## Dysosmobacter welbionis J115T proteome with myo-inositol versus uridine as added substrate

Dysosmobacter welbionis is an anaerobic, butyrate-producing gut bacterium. The type strain J115T was grown in YCFA medium supplemented with either 40 mM myo-inositol or 40 mM uridine and harvested in exponential growth, to see whether it induces enzymes for breaking down inositol. Bacteria typically degrade myo-inositol by oxidizing it to an inosose, then dehydrating and hydrolysing the ring to feed central metabolism.

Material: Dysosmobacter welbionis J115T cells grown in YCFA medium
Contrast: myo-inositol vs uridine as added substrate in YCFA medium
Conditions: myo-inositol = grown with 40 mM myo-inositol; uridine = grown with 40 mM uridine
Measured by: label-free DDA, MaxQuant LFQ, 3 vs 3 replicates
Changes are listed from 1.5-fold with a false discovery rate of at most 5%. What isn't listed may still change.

Of 1003 proteins tested, 49 were higher and 50 lower in “myo-inositol” than in “uridine”.

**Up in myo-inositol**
methyltransferase family protein (DW_00856_Dimethylmenaquinone): 16-fold; deacetylase (EC 3.5.1.47) (DW_00859_N-acetyl-L): 14-fold; synthase, synthetase subunit (EC 6.3.5.3) / Phosphoribosylformylglycinamidine synthase, glutamine amidotransferase subunit (EC 6.3.5.3) (DW_03075_Phosphoribosylformylglycinamidi): 5.7-fold; DW_02234_2-5 RNA ligase (DW_02234_2'-5): 5.5-fold; synthase (EC 6.3.2.6) (DW_03082_Phosphoribosylaminoimidazole-su): 5.4-fold; II (EC 3.5.99.2) involved in salvage of thiamin pyrimidine moiety (DW_00254_Thiaminase): 4.4-fold; dehydratase (EC 4.2.1.44) (DW_03048_Inosose): 4.3-fold; peptidase (DW_00250_putative): 3.9-fold; protein HtpG (DW_02337_Chaperone): 3.8-fold; ABC transporter, ATPase component (DW_00253_Hydroxymethylpyrimidine): 3.8-fold; isomerase (EC 5.3.1.-) (DW_03049_5-deoxy-glucuronate): 3.6-fold; DW_03081_Amidophosphoribosyltransferase: 3.5-fold; iron transport protein A (DW_03060_Ferrous): 3.3-fold; DW_00393_hypothetical: 3.2-fold; pyrophosphorylase (EC 2.5.1.3) (DW_02245_Thiamin-phosphate): 3.1-fold; phosphate kinase ThiD (EC 2.7.4.7) (DW_02247_Hydroxymethylpyrimidine): 3.1-fold.
hydrolase (EC 3.7.1.-) (DW_03050_Epi-inositol): 3.1-fold; O-succinyltransferase (EC 2.3.1.46) (DW_02743_Homoserine): 3.1-fold; dehydratase (EC 4.2.1.44) (DW_00872_Inosose): 3-fold; DW_02374_hypothetical: 2.9-fold; sulfhydrylase (EC 2.5.1.49) / O-succinylhomoserine sulfhydrylase (EC 2.5.1.48) (DW_02744_O-acetylhomoserine): 2.8-fold; topoisomerase I (EC 5.99.1.2) (DW_03405_DNA): 2.6-fold; sulfhydrylase (EC 2.5.1.49) / O-succinylhomoserine sulfhydrylase (EC 2.5.1.48) (DW_02745_O-acetylhomoserine): 2.6-fold; glutamate dehydrogenase (EC 1.4.1.4) (DW_02037_NADP-specific): 2.5-fold; 2-dehydrogenase (EC 1.1.1.18) (DW_03051_Myo-inositol): 2.5-fold; kinase (EC 2.7.1.40) (DW_02767_Pyruvate): 2.5-fold; ligase (EC 6.3.4.13) (DW_03076_Phosphoribosylamine--glycine): 2.5-fold; phosphoketolase (EC 4.1.2.9) @ Fructose-6-phosphate phosphoketolase (EC 4.1.2.22) (DW_01226_Xylulose-5-phosphate): 2.5-fold; cell-wall-anchored protein SasA (LPXTG motif) (DW_02440_Predicted): 2.5-fold; hypothetical protein (DW_03078_FIG00647012:): 2.4-fold; cofactor biosynthesis protein MoaA (DW_03214_Molybdenum): 2.3-fold; pyruvyl transferase (DW_00672_polysaccharide): 2.3-fold.
cyclohydrolase (EC 3.5.4.10) / Phosphoribosylaminoimidazolecarboxamide formyltransferase (EC 2.1.2.3) (DW_03077_IMP): 2.3-fold; dehydratase, FabZ form (EC 4.2.1.59) (DW_02865_3-hydroxyacyl-[acyl-carrier-pro): 2.3-fold; synthase (EC 4.3.3.7) (DW_03148_4-hydroxy-tetrahydrodipicolinat): 2.2-fold; synthetase (EC 6.3.1.5) / Glutamine amidotransferase chain of NAD synthetase (DW_02213_NAD): 2.2-fold; regulator in cluster with Zn-dependent hydrolase (DW_03084_Transcriptional): 2.1-fold; resistance protein (DW_03466_Aluminum): 2.1-fold; synthase large chain (EC 6.3.5.5) (DW_02103_Carbamoyl-phosphate): 2.1-fold; oxidoreductase (EC 1.2.7.-) (DW_03158_Pyruvate-flavodoxin): 2-fold; reductase transcriptional regulator NrdR (DW_03489_Ribonucleotide): 2-fold; DW_03073_Inosine-5-monophosphate dehydrogenase (EC 1.1.1.205) (DW_03073_Inosine-5'-monophosphate): 2-fold; dehydratase (EC 4.2.1.55) (DW_02021_3-hydroxybutyryl-CoA): 2-fold; regulator, GntR family (DW_02327_Transcriptional): 2-fold; dehydrogenase E1 component alpha-subunit (EC 1.2.4.-) (DW_02859_Acetoin): 1.8-fold; dehydrogenase (EC 1.1.1.1) (DW_00602_Alcohol): 1.8-fold; dehydrogenase (EC 1.3.99.2) (DW_02018_Butyryl-CoA): 1.7-fold; oxidoreductase, gamma subunit (EC 1.2.7.3) (DW_02333_2-oxoglutarate): 1.7-fold.
carboxylase (EC 6.4.1.1) (DW_01307_Pyruvate): 1.6-fold.

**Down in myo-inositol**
kinase (EC 2.7.1.83) (DW_02772_Pseudouridine): 22-fold; 5-phosphate glycosidase (DW_02771_Pseudouridine): 17-fold; thiolase (EC 2.3.1.16) @ Acetyl-CoA acetyltransferase (EC 2.3.1.9) (DW_02500_3-ketoacyl-CoA): 8.6-fold; DW_03613_SsnA: 6.4-fold; synthase (DW_03612_Glutamate): 5.8-fold; coenzyme A transferase (DW_00095_4-hydroxybutyrate): 4.2-fold; dehydrogenase (EC 1.3.99.2) (DW_03819_Butyryl-CoA): 3.9-fold; gamma-lyase (EC 4.4.1.11) (DW_02043_Methionine): 3.7-fold; coenzyme A transferase (DW_00094_4-hydroxybutyrate): 3.6-fold; phosphotransferase (EC 2.7.1.121), dihydroxyacetone binding subunit DhaK (DW_00716_Phosphoenolpyruvate-dihydroxyac): 3.6-fold.
synthase (EC 2.5.1.26) (DW_03818_Alkyldihydroxyacetonephosphate): 3.5-fold; dehydrogenase (EC 1.3.99.2) (DW_03509_Butyryl-CoA): 3.1-fold; synthetase (EC 6.1.1.15), archaeal/eukaryal type (DW_01296_Prolyl-tRNA): 2.9-fold; reductase (EC 1.1.1.60) (DW_02480_2-hydroxy-3-oxopropionate): 2.8-fold; 2 (AI-2) aldolase LsrF (EC 4.2.1.-) (DW_00714_Autoinducer): 2.8-fold; 2 (AI-2) aldolase LsrF (EC 4.2.1.-) (DW_00715_Autoinducer): 2.8-fold; dehydrogenase (EC 1.1.1.95) (DW_00681_D-3-phosphoglycerate): 2.8-fold; transfer flavoprotein, beta subunit (DW_03510_Electron): 2.7-fold; deaminase (EC 3.5.4.2) (DW_00692_Adenine): 2.7-fold; synthase (si) (EC 2.3.3.1) (DW_01939_Citrate): 2.6-fold.
dehydratase (EC 4.2.1.9) (DW_01811_Dihydroxy-acid): 2.6-fold; dehydrogenase (EC 1.1.1.157) (DW_03508_3-hydroxybutyryl-CoA): 2.6-fold; subunit gamma related protein (DW_03741_hydrogenase): 2.5-fold; synthase I beta (EC 2.5.1.54) (DW_02315_2-keto-3-deoxy-D-arabino-heptul): 2.4-fold; Predicted amidohydrolase / Aliphatic amidase AmiE (EC 3.5.1.4) (DW_03419_FIG003879:): 2.3-fold; carbamoyltransferase (EC 2.1.3.3) (DW_03532_Ornithine): 2.2-fold; adenylyltransferase (EC 2.7.7.27) (DW_01318_Glucose-1-phosphate): 2.2-fold; DW_00851_hypothetical: 2.1-fold; 1-carboxyvinyltransferase (EC 2.5.1.7) (DW_00565_UDP-N-acetylglucosamine): 2.1-fold; protein, Csd2/Csh2 family (DW_00281_CRISPR-associated): 2.1-fold.
synthase (EC 4.2.3.5) (DW_02319_Chorismate): 2.1-fold; DW_03340_Dihydropyrimidinase: 2-fold; synthase (EC 4.2.3.4) (DW_02317_3-dehydroquinate): 2-fold; deacetylase (EC 3.5.1.16) (DW_03533_Acetylornithine): 2-fold; synthase (DW_03742_Glutamate): 2-fold; DW_00171_Transaldolase: 2-fold; dehydratase (EC 4.2.1.7) (DW_00263_Altronate): 1.9-fold; subunit interface protein (DW_02373_Ribosomal): 1.9-fold; epimerase (EC 5.1.1.7) (DW_03295_Diaminopimelate): 1.9-fold; synthase [glutamine-hydrolyzing] (EC 6.3.5.2) (DW_01923_GMP): 1.9-fold.
dehydrogenase (EC 1.1.1.95) (DW_02827_D-3-phosphoglycerate): 1.8-fold; aminotransferase (EC 2.6.1.52) (DW_00680_Phosphoserine): 1.8-fold; dehydratase (EC 4.3.1.19) (DW_03336_Threonine): 1.8-fold; glutamate dehydrogenase (EC 1.4.1.4) (DW_00624_NADP-specific): 1.8-fold; biosynthesis protein GlgD, glucose-1-phosphate adenylyltransferase family (DW_01317_Glycogen): 1.8-fold; 2-epimerase (EC 5.1.3.14) (DW_00045_UDP-N-acetylglucosamine): 1.7-fold; M18-family aminopeptidase 1 (EC 3.4.11.-) (DW_03696_Probable): 1.7-fold; hydrogenase subunit HoxE (EC 1.12.1.2) (DW_00623_NAD-reducing): 1.6-fold; ribosomal protein L6p (L9e) (DW_01278_LSU): 1.6-fold; ribosomal protein L18p (L5e) (DW_01277_LSU): 1.6-fold.

Enzymes of the inositol catabolic pathway, including myo-inositol 2-dehydrogenase, two inosose dehydratases, epi-inositol hydrolase and 5-deoxy-glucuronate isomerase, are higher in inositol-grown cells, as are enzymes of purine and thiamin synthesis. On uridine, pseudouridine kinase and pseudouridine 5-phosphate glycosidase are roughly 20-fold higher, together with several butyrate-forming enzymes such as acetyl-CoA acetyltransferase, two butyryl-CoA dehydrogenases and 4-hydroxybutyrate CoA transferase, although another butyryl-CoA dehydrogenase is higher on inositol.